## cri-3, Conserved regulator of innate immunity protein 3, Caenorhabditis elegans

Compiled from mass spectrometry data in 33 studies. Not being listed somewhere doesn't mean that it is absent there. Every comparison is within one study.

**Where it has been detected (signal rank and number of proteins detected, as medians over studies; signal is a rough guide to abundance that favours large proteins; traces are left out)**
gravid adult  rank 360 of 3400 (1 study)
whole body  rank 460 of 5100 (9 studies, middle half 390 to 610)
whole organism  rank 420 of 4100 (6 studies, 260 to 1900)
L4 larva  rank 410 of 3800 (2 studies, 370 to 450)
larva  rank 380 of 3300 (1 study)
adult worm  rank 320 of 2100 (1 study)
dauer larva  rank 540 of 3100 (1 study)
young adult  rank 590 of 3000 (4 studies, 300 to 2200)
embryo  rank 470 of 1900 (1 study)
whole worm  rank 420 of 1400 (1 study)
gonad  rank 560 of 2500 (1 study)
whole animal  rank 850 of 4700 (4 studies, 600 to 2400)
intestine  rank 620 of 2100 (1 study)

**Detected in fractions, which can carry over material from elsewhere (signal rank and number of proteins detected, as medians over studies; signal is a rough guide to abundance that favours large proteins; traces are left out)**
whole-animal lysate, soluble fraction  rank 420 of 4000 (1 study)
L4 larva, mitochondria  rank 1100 of 5900 (1 study)
whole animal, insoluble fraction  rank 1100 of 3900 (1 study)

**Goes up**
single whole aged Caenorhabditis elegans worms | mobility class C vs mobility class A | 1.8× (n=10)
single whole aged Caenorhabditis elegans worms | mobility class C vs mobility class B | 1.8× (n=10)

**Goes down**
insoluble protein aggregates from Caenorhabditis elegans | day 6 vs day 0, wild type | 2.9× (n=3)

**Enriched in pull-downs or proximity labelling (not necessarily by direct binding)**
anti-GFP immunoprecipitates from extracts of Caenorhabditis elegans embryos | TEBP-2::GFP IP vs untagged N2 IP | 2.1× (n=4, technical repeats)